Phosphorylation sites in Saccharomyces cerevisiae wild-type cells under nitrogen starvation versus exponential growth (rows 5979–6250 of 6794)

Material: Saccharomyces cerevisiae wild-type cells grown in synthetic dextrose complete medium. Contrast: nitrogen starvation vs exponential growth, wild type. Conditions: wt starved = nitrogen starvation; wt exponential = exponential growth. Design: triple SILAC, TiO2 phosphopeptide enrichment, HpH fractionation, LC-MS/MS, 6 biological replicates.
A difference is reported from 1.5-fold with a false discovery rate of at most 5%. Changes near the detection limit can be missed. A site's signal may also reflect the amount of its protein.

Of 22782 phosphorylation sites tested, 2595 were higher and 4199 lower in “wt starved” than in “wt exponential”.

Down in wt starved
Gene	Site	Accession	Protein name	Fold	Consistent replicates
PIG1	S631	Q06216	Serine/threonine-protein phosphatase 1 regulatory subunit PIG1	1.7-fold	5/5
LEC1	S235	Q06839	PX domain-containing protein LEC1	1.7-fold	4/4
TPO1	S5	Q07824	Polyamine transporter 1	1.7-fold	6/6
ROM2	S212	P51862	RHO1 GDP-GTP exchange protein 2	1.7-fold	5/5
RTG3	T278	P38165	Retrograde regulation protein 3	1.7-fold	5/5
FAR1	S114	P21268	Cyclin-dependent kinase inhibitor FAR1	1.7-fold	6/6
ASP1	S36	P38986	L-asparaginase 1	1.7-fold	6/6
YEF3	S7	P16521	Elongation factor 3A	1.7-fold	5/5
NHA1	T837	Q99271	Na(+)/H(+) antiporter	1.7-fold	6/6
HSF1	S528	P10961	Heat shock transcription factor	1.7-fold	3/3
YPR148C	S47	Q06523	Uncharacterized protein YPR148C	1.7-fold	2/2
SNF1	S443	P06782	Carbon catabolite-derepressing protein kinase	1.7-fold	4/4
GSY1	S651	P23337	Glycogen [starch] synthase isoform 1	1.7-fold	6/6
YHK8	T38	P38776	Probable drug/proton antiporter YHK8	1.7-fold	3/3
NBA1	S188	Q08229	Protein NBA1	1.7-fold	4/4
GGA2	S2	P38817	ADP-ribosylation factor-binding protein GGA2	1.7-fold	4/4
SIR4	S696	P11978	Regulatory protein SIR4	1.7-fold	6/6
SKN1	S35	P33336	Beta-glucan synthesis-associated protein SKN1	1.7-fold	2/2
SEC31	S833	P38968	Protein transport protein SEC31	1.7-fold	6/6
EBP2	S32	P36049	rRNA-processing protein EBP2	1.7-fold	6/6
YCG1	S981	Q06680	Condensin complex subunit 3	1.7-fold	6/6
SEC27	S365	P41811	Coatomer subunit beta'	1.7-fold	2/2
YHR131C	S346	P38835	PH domain-containing protein YHR131C	1.7-fold	6/6
IRS4	T362	P36115	Increased rDNA silencing protein 4	1.7-fold	2/2
CBF1	T154	P17106	Centromere-binding protein 1	1.7-fold	6/6
AHA1	S251	Q12449	Hsp90 co-chaperone AHA1	1.7-fold	4/4
SSK2	S234	P53599	MAP kinase kinase kinase SSK2	1.7-fold	2/2
ESC1	S1280	Q03661	Silent chromatin protein ESC1	1.7-fold	2/2
ACM1	S37	Q08981	APC/C-CDH1 modulator 1	1.7-fold	2/2
YPK9	S162	Q12697	Vacuolar cation-transporting ATPase YPK9	1.7-fold	4/4
ALK2	S70	P32789	Serine/threonine-protein kinase Haspin homolog ALK2	1.7-fold	5/5
YOX1	S344	P34161	Homeobox protein YOX1	1.7-fold	6/6
GIS4	S713	Q04233	Protein GIS4	1.7-fold	5/5
YBT1	S953	P32386	ATP-dependent bile acid permease	1.7-fold	6/6
CDC9	S58	P04819	DNA ligase 1	1.7-fold	6/6
DJP1	S135	P40564	DnaJ-like protein 1	1.7-fold	4/4
ARG7	T6	Q04728	Arginine biosynthesis bifunctional protein ArgJ, mitochondrial	1.7-fold	4/4
PIG2	S347	P40187	GSY2-interacting protein PIG2	1.7-fold	2/2
DNF2	S396	Q12675	Phospholipid-transporting ATPase DNF2	1.7-fold	2/2
KNS1	S57	P32350	Dual specificity protein kinase KNS1	1.7-fold	6/6
PMD1	S1641	P32634	Negative regulator of sporulation PMD1	1.7-fold	5/6
ESC1	S1332	Q03661	Silent chromatin protein ESC1	1.7-fold	6/6
FOL2	T84	P51601	GTP cyclohydrolase 1	1.7-fold	4/4
CDC12	T326	P32468	Cell division control protein 12	1.7-fold	2/2
CDC16	S774	P09798	Anaphase-promoting complex subunit CDC16	1.7-fold	4/4
UBP7	S243	P40453	Ubiquitin carboxyl-terminal hydrolase 7	1.7-fold	2/2
PSK2	S156	Q08217	Serine/threonine-protein kinase PSK2	1.7-fold	6/6
UBP6	T389	P43593	Ubiquitin carboxyl-terminal hydrolase 6	1.7-fold	6/6
YDL206W	S277	Q12424	Putative cation exchanger YDL206W	1.7-fold	5/5
RTS3	S261	P53289	Protein phosphatase type 2A regulatory subunit RTS3	1.7-fold	5/5
SVL3	S471	Q03088	Styryl dye vacuolar localization protein 3	1.7-fold	2/2
PPZ1	S34	P26570	Serine/threonine-protein phosphatase PP-Z1	1.6-fold	6/6
ACC1	S1060	Q00955	Acetyl-CoA carboxylase	1.6-fold	5/5
NNF2	T518	P53253	Protein NNF2	1.6-fold	6/6
EIS1	S23	Q05050	Eisosome protein 1	1.6-fold	6/6
SRO7	S49	Q12038	Lethal(2) giant larvae protein homolog SRO7	1.6-fold	3/3
BUD3	S1603	P25558	Bud site selection protein 3	1.6-fold	6/6
NUP1	T522	P20676	Nucleoporin NUP1	1.6-fold	2/2
HOS3	S518	Q02959	Histone deacetylase HOS3	1.6-fold	5/5
RNR2	S374	P09938	Ribonucleoside-diphosphate reductase small chain 1	1.6-fold	6/6
MLF3	T292	P32047	Protein MLF3	1.6-fold	4/4
DDC1	T602	Q08949	DNA damage checkpoint protein 1	1.6-fold	5/5
OSH3	S608	P38713	Oxysterol-binding protein homolog 3	1.6-fold	6/6
SLI15	T108	P38283	Inner centromere protein SLI15	1.6-fold	6/6
WSC4	S541	P38739	Cell wall integrity and stress response component 4	1.6-fold	6/6
THO1	S68	P40040	Protein THO1	1.6-fold	6/6
ESC1	S213	Q03661	Silent chromatin protein ESC1	1.6-fold	5/5
NEJ1	T314	Q06148	Non-homologous end-joining protein 1	1.6-fold	6/6
SAS10	S339	Q12136	Something about silencing protein 10	1.6-fold	6/6
CDC25	S965	P04821	Cell division control protein 25	1.6-fold	3/3
PKH3	S475	Q03306	Serine/threonine-protein kinase PKH3	1.6-fold	5/5
VHS2	S28	P40463	Protein VHS2	1.6-fold	5/5
ESC1	S80	Q03661	Silent chromatin protein ESC1	1.6-fold	3/3
MIX17	S41	Q03667	Mitochondrial intermembrane space cysteine motif-containing protein MIX17	1.6-fold	5/5
CST6	S519	P40535	ATF/CREB activator 2	1.6-fold	2/2
SAM1	S101	P10659	S-adenosylmethionine synthase 1	1.6-fold	2/2
ELO3	S341	P40319	Fatty acid elongase 3	1.6-fold	2/2
RTT107	S540	P38850	Regulator of Ty1 transposition protein 107	1.6-fold	6/6
PBS2	S9	P08018	MAP kinase kinase PBS2	1.6-fold	6/6
YNL058C	S145	P53947	Vacuolar membrane protein YNL058C	1.6-fold	4/4
NSP1	S304	P14907	Nucleoporin NSP1	1.6-fold	6/6
VHS2	S292	P40463	Protein VHS2	1.6-fold	3/3
SPA2	S575	P23201	Protein SPA2	1.6-fold	6/6
SLI15	S183	P38283	Inner centromere protein SLI15	1.6-fold	6/6
ESC1	T19	Q03661	Silent chromatin protein ESC1	1.6-fold	6/6
RNR1	S824	P21524	Ribonucleoside-diphosphate reductase large chain 1	1.6-fold	6/6
ALY1	S252	P36117	Arrestin-related trafficking adapter 6	1.6-fold	6/6
POG1	S168	P40473	Transcriptional activator POG1	1.6-fold	6/6
SEC16	S112	P48415	COPII coat assembly protein SEC16	1.6-fold	2/2
KRE6	S122	P32486	Beta-glucan synthesis-associated protein KRE6	1.6-fold	6/6
KRE33	T442	P53914	RNA cytidine acetyltransferase	1.6-fold	5/5
CDC25	S580	P04821	Cell division control protein 25	1.6-fold	2/2
FRK1	S69	Q03002	Fatty acyl-CoA synthetase and RNA processing-associated kinase 1	1.6-fold	2/2
TOM40	S11	P23644	Mitochondrial import receptor subunit TOM40	1.6-fold	6/6
ZUO1	S138	P32527	Zuotin	1.6-fold	6/6
DOT6	S74	P40059	Transcriptional regulatory protein DOT6	1.6-fold	3/3
CTF19	S45	Q02732	Inner kinetochore subunit CTF19	1.6-fold	6/6
HRK1	S53	Q08732	Serine/threonine-protein kinase HRK1	1.6-fold	6/6
VTS1	S319	Q08831	RNA-binding protein VTS1	1.6-fold	6/6
SVL3	S491	Q03088	Styryl dye vacuolar localization protein 3	1.6-fold	6/6
PMD1	S724	P32634	Negative regulator of sporulation PMD1	1.6-fold	3/3
CRP1	S394	P38845	Cruciform DNA-recognizing protein 1	1.6-fold	6/6
BOI1	S684	P38041	BEM1-interacting protein 1	1.6-fold	6/6
HSL1	S590	P34244	Probable serine/threonine-protein kinase HSL1	1.6-fold	6/6
NUP60	S171	P39705	Nucleoporin NUP60	1.6-fold	6/6
SLI15	S289	P38283	Inner centromere protein SLI15	1.6-fold	2/2
SWI5	S702	P08153	Transcriptional factor SWI5	1.6-fold	6/6
RGC1	S874	Q06108	Regulator of the glycerol channel 1	1.6-fold	6/6
SWI4	S255	P25302	Regulatory protein SWI4	1.6-fold	4/4
YPT11	S159	P48559	GTP-binding protein YPT11	1.6-fold	5/5
ZDS1	S413	P50111	Protein ZDS1	1.6-fold	6/6
HOS3	S506	Q02959	Histone deacetylase HOS3	1.6-fold	5/5
ABF1	S531	P14164	ARS-binding factor 1	1.6-fold	6/6
ROM2	T210	P51862	RHO1 GDP-GTP exchange protein 2	1.6-fold	3/3
YMR102C	S534	Q03177	WD repeat-containing protein YMR102C	1.6-fold	6/6
ALK1	S368	P43633	Serine/threonine-protein kinase Haspin homolog ALK1	1.6-fold	6/6
SCP160	S875	P06105	Protein SCP160	1.6-fold	6/6
BIT61	S164	P47041	Target of rapamycin complex 2 subunit BIT61	1.6-fold	2/2
BIT61	T153	P47041	Target of rapamycin complex 2 subunit BIT61	1.6-fold	3/3
PXL1	S4	P36166	Paxillin-like protein 1	1.6-fold	4/4
HEL2	S4	Q05580	E3 ubiquitin-protein ligase HEL2	1.6-fold	2/2
BEM3	T464	P32873	GTPase-activating protein BEM3	1.6-fold	4/4
RTT103	S297	Q05543	Regulator of Ty1 transposition protein 103	1.6-fold	6/6
YEL1	T50	P34225	Guanine-nucleotide exchange factor YEL1	1.6-fold	3/3
YDL085C-A	S37	Q3E7B7	SERF-like protein YDL085C-A	1.6-fold	2/2
SLF1	S427	Q12034	Protein SLF1	1.6-fold	6/6
YHL008C	S546	P38750	Uncharacterized transporter YHL008C	1.6-fold	6/6
VHS2	S183	P40463	Protein VHS2	1.6-fold	6/6
CAF130	S1042	P53280	Protein CAF130	1.6-fold	2/2
SLI15	T474	P38283	Inner centromere protein SLI15	1.6-fold	6/6
MIL1	S239	P43564	Probable lipase MIL1	1.6-fold	5/5
PBP1	T150	P53297	PAB1-binding protein 1	1.6-fold	6/6
SLG1	S320	P54867	Protein SLG1	1.6-fold	6/6
BUB1	S540	P41695	Spindle assembly checkpoint serine/threonine-protein kinase BUB1	1.6-fold	6/6
SKG1	S276	P36169	Suppressor of lethality of KEX2 GAS1 double null mutant protein 1	1.6-fold	6/6
NET1	S48	P47035	Nucleolar protein NET1	1.6-fold	6/6
CDC24	S684	P11433	Cell division control protein 24	1.6-fold	3/3
MDS3	S891	P53094	Negative regulator of sporulation MDS3	1.6-fold	6/6
RRP5	S28	Q05022	rRNA biogenesis protein RRP5	1.6-fold	2/2
BNR1	S689	P40450	BNI1-related protein 1	1.6-fold	6/6
ASK1	T189	P35734	DASH complex subunit ASK1	1.6-fold	4/4
PUF3	T213	Q07807	mRNA-binding protein PUF3	1.6-fold	6/6
SEC8	S1018	P32855	Exocyst complex component SEC8	1.6-fold	2/2
GLO3	S222	P38682	ADP-ribosylation factor GTPase-activating protein GLO3	1.6-fold	6/6
ENP1	S81	P38333	Essential nuclear protein 1	1.6-fold	4/4
NET1	T304	P47035	Nucleolar protein NET1	1.6-fold	6/6
KCC4	S707	P25389	Probable serine/threonine-protein kinase KCC4	1.6-fold	5/5
SNT1	S211	P25357	Probable DNA-binding protein SNT1	1.6-fold	6/6
ECO1	S98	P43605	N-acetyltransferase ECO1	1.6-fold	6/6
FOB1	T557	O13329	DNA replication fork-blocking protein FOB1	1.6-fold	4/4
WSC4	T490	P38739	Cell wall integrity and stress response component 4	1.6-fold	4/4
IML1	S1293	P47170	Vacuolar membrane-associated protein IML1	1.6-fold	6/6
RIM15	S34	P43565	Serine/threonine-protein kinase RIM15	1.6-fold	5/5
RTT107	S806	P38850	Regulator of Ty1 transposition protein 107	1.6-fold	5/5
CHS2	S82	P14180	Chitin synthase 2	1.6-fold	6/6
GAT1	S270	P43574	Transcriptional regulatory protein GAT1	1.6-fold	6/6
ZRG17	T23	P53735	Protein ZRG17	1.6-fold	2/2
DBF4	S11	P32325	DDK kinase regulatory subunit DBF4	1.6-fold	6/6
BIR1	S730	P47134	Chromosomal passenger complex protein BIR1	1.6-fold	6/6
LCB5	S160	Q06147	Sphingoid long chain base kinase 5	1.6-fold	5/5
RTK1	S182	Q12100	Probable serine/threonine-protein kinase RTK1	1.6-fold	2/2
SIR4	T514	P11978	Regulatory protein SIR4	1.6-fold	6/6
EDE1	S621	P34216	EH domain-containing and endocytosis protein 1	1.6-fold	6/6
HER1	S1126	Q12276	HMG2-induced ER-remodeling protein 1	1.6-fold	2/2
CIC1	S14	P38779	Proteasome-interacting protein CIC1	1.6-fold	6/6
MMR1	S221	Q06324	Mitochondrial MYO2 receptor-related protein 1	1.6-fold	6/6
SEG1	S810	Q04279	Eisosome protein SEG1	1.6-fold	6/6
MIA40	S257	P36046	Mitochondrial intermembrane space import and assembly protein 40	1.6-fold	6/6
MIP1	S1215	P15801	DNA polymerase gamma	1.6-fold	5/5
CHS2	S14	P14180	Chitin synthase 2	1.6-fold	6/6
SPT5	S793	P27692	Transcription elongation factor SPT5	1.6-fold	4/4
SRD1	S94	P09007	Pre-rRNA-processing protein SRD1	1.6-fold	2/2
CHS3	S596	P29465	Chitin synthase 3	1.6-fold	3/3
GIC2	S312	Q06648	GTPase-interacting component 2	1.6-fold	2/2
HKR1	S1535	P41809	Signaling mucin HKR1	1.6-fold	3/3
MOB2	S44	P43563	CBK1 kinase activator protein MOB2	1.6-fold	4/4
ASG1	S11	P40467	Activator of stress genes 1	1.6-fold	2/2
FAR1	S361	P21268	Cyclin-dependent kinase inhibitor FAR1	1.6-fold	4/4
CAF120	S492	P53836	CCR4-NOT transcriptional complex subunit CAF120	1.6-fold	6/6
ACE2	T486	P21192	Metallothionein expression activator	1.6-fold	6/6
TRS120	S358	Q04183	Trafficking protein particle complex II-specific subunit 120	1.6-fold	6/6
CYR1	S66	P08678	Adenylate cyclase	1.6-fold	5/5
SBE22	T183	P38814	Protein SBE22	1.6-fold	6/6
MTC4	T389	P38335	Maintenance of telomere capping protein 4	1.6-fold	3/3
RAD9	S70	P14737	DNA repair protein RAD9	1.6-fold	4/4
STE20	S99	Q03497	Serine/threonine-protein kinase STE20	1.6-fold	6/6
AIM44	S195	Q99299	Altered inheritance of mitochondria protein 44	1.6-fold	6/6
STE20	S451	Q03497	Serine/threonine-protein kinase STE20	1.6-fold	6/6
ABP1	T253	P15891	Actin-binding protein	1.6-fold	4/4
CUE5	T367	Q08412	Ubiquitin-binding protein CUE5	1.6-fold	6/6
PLP1	S224 and/or S226	Q04004	Phosducin-like protein 1	1.6-fold	6/6
LTE1	S630	P07866	Guanine nucleotide exchange factor LTE1	1.6-fold	6/6
CBF1	S155	P17106	Centromere-binding protein 1	1.6-fold	6/6
INP2	S648	Q03824	Inheritance of peroxisomes protein 2	1.6-fold	6/6
SEC9	S443	P40357	Protein transport protein SEC9	1.6-fold	6/6
NTH1	S20	P32356	Cytosolic neutral trehalase	1.6-fold	6/6
SLA2	S2	P33338	Protein SLA2	1.6-fold	6/6
CWC15	S152	Q03772	Pre-mRNA-splicing factor CWC15	1.6-fold	4/4
ZEO1	T10	Q08245	Protein ZEO1	1.6-fold	6/6
JJJ2	S2	P46997	J protein JJJ2	1.6-fold	2/2
NET1	S1164	P47035	Nucleolar protein NET1	1.6-fold	6/6
HOS4	T710	P40480	Protein HOS4	1.6-fold	2/2
RCR1	S88	P38212	Protein RCR1	1.6-fold	2/2
CIK1	T40	Q01649	Spindle pole body-associated protein CIK1	1.6-fold	4/4
CDC24	S687	P11433	Cell division control protein 24	1.6-fold	3/3
VPS64	S144	Q03944	Vacuolar protein sorting-associated protein 64	1.6-fold	6/6
SAK1	T94	P38990	SNF1-activating kinase 1	1.6-fold	4/4
FRK1	T578	Q03002	Fatty acyl-CoA synthetase and RNA processing-associated kinase 1	1.6-fold	6/6
ECM3	S312	Q99252	Protein ECM3	1.6-fold	6/6
PAR32	S284	Q12515	Protein PAR32	1.6-fold	6/6
ASI2	S70	P53895	Protein ASI2	1.6-fold	2/2
ESA1	S153	Q08649	Histone acetyltransferase ESA1	1.6-fold	3/3
SLX4	S499	Q12098	Structure-specific endonuclease subunit SLX4	1.6-fold	5/5
NUM1	S2108	Q00402	Nuclear migration protein NUM1	1.6-fold	3/3
RPL25	T8	P04456	Large ribosomal subunit protein uL23	1.6-fold	2/2
HRK1	S549	Q08732	Serine/threonine-protein kinase HRK1	1.6-fold	4/5
NTH2	S90	P35172	Probable trehalase	1.6-fold	6/6
UTP18	S213	P40362	U3 small nucleolar RNA-associated protein 18	1.6-fold	4/4
DOT6	S551	P40059	Transcriptional regulatory protein DOT6	1.6-fold	4/5
AVL9	T701	Q12500	Late secretory pathway protein AVL9	1.6-fold	5/5
TDA3	S159	P38758	Putative oxidoreductase TDA3	1.6-fold	6/6
GRR1	S199	P24814	SCF E3 ubiquitin ligase complex F-box protein GRR1	1.6-fold	6/6
AXL2	S642	P38928	Axial budding pattern protein 2	1.6-fold	6/6
BNI1	S1820	P41832	Protein BNI1	1.6-fold	3/3
SRP40	S293	P32583	Suppressor protein SRP40	1.6-fold	3/3
OYE2	S353	Q03558	NADPH dehydrogenase 2	1.6-fold	2/2
GTS1	S236	P40956	Protein GTS1	1.6-fold	6/6
PIM1	Y530	P36775	Lon protease homolog, mitochondrial	1.6-fold	2/2
TGL3	S480	P40308	Triacylglycerol lipase 3	1.6-fold	6/6
YMR124W	S757	P39523	Uncharacterized protein YMR124W	1.6-fold	5/5
NBA1	S21	Q08229	Protein NBA1	1.6-fold	6/6
SEN1	S2220	Q00416	Helicase SEN1	1.6-fold	6/6
BRL1	S54	P38770	Nucleus export protein BRL1	1.6-fold	2/2
FRK1	T209	Q03002	Fatty acyl-CoA synthetase and RNA processing-associated kinase 1	1.6-fold	2/2
YOX1	S358	P34161	Homeobox protein YOX1	1.6-fold	6/6
ALK1	S76	P43633	Serine/threonine-protein kinase Haspin homolog ALK1	1.6-fold	3/3
TGL4	S648	P36165	Triacylglycerol lipase 4	1.6-fold	5/5
RGT1	S229	P32862	Glucose transport transcription regulator RGT1	1.6-fold	6/6
GUP1	S245	P53154	Membrane-bound O-acyltransferase GUP1	1.6-fold	2/2
ADR1	T96	P07248	Regulatory protein ADR1	1.6-fold	5/5
ZDS1	S240	P50111	Protein ZDS1	1.6-fold	6/6
CNN1	S52	P43618	Inner kinetochore subunit CNN1	1.6-fold	3/3
MNR2	S154	P35724	Manganese resistance protein MNR2	1.6-fold	2/2
DSF2	S285	P38213	Protein DSF2	1.6-fold	4/4
CHS3	S40	P29465	Chitin synthase 3	1.6-fold	6/6
PRE7	S107	P23724	Proteasome subunit beta type-6	1.6-fold	3/3
SKG3	S934	Q06315	Protein SKG3	1.6-fold	5/5
MSB2	S1300	P32334	Signaling mucin MSB2	1.6-fold	6/6
RTG1	S59	P32607	Retrograde regulation protein 1	1.6-fold	5/5
VAN1	S25	P23642	Mannan polymerase I complex VAN1 subunit	1.6-fold	6/6
YCP4	T230	P25349	Flavoprotein-like protein YCP4	1.6-fold	3/3
RGC1	T21	Q06108	Regulator of the glycerol channel 1	1.6-fold	5/5
SEG1	S378	Q04279	Eisosome protein SEG1	1.6-fold	3/3
CHS3	S1162	P29465	Chitin synthase 3	1.6-fold	6/6
BDP1	S200	P46678	Transcription factor TFIIIB component B''	1.6-fold	6/6
EXO70	S572	P19658	Exocyst complex component EXO70	1.6-fold	3/3
KAR9	T590	P32526	Karyogamy protein KAR9	1.6-fold	6/6
SPT5	S879	P27692	Transcription elongation factor SPT5	1.6-fold	5/5
MMR1	T39	Q06324	Mitochondrial MYO2 receptor-related protein 1	1.6-fold	5/5
QDR1	S13	P40475	Quinidine resistance protein 1	1.6-fold	3/3
STE20	T555	Q03497	Serine/threonine-protein kinase STE20	1.6-fold	5/6
CCR4	S278	P31384	CCR4-Not complex 3'-5'-exoribonuclease subunit Ccr4	1.6-fold	6/6
PDR5	S70	P33302	Pleiotropic ABC efflux transporter of multiple drugs	1.6-fold	6/6
SSF1	T320	P38789	Ribosome biogenesis protein SSF1	1.6-fold	3/3
SEC31	S759	P38968	Protein transport protein SEC31	1.6-fold	6/6
BBC1	T850	P47068	Myosin tail region-interacting protein MTI1	1.6-fold	6/6
PMD1	S658	P32634	Negative regulator of sporulation PMD1	1.6-fold	6/6
ELA1	S235	P53861	Elongin-A	1.6-fold	6/6
PBS2	T518	P08018	MAP kinase kinase PBS2	1.6-fold	6/6
RAS2	T183	P01120	Ras-like protein 2	1.6-fold	5/5
SGS1	S482	P35187	ATP-dependent helicase SGS1	1.6-fold	6/6
BUD6	S198	P41697	Bud site selection protein 6	1.6-fold	3/3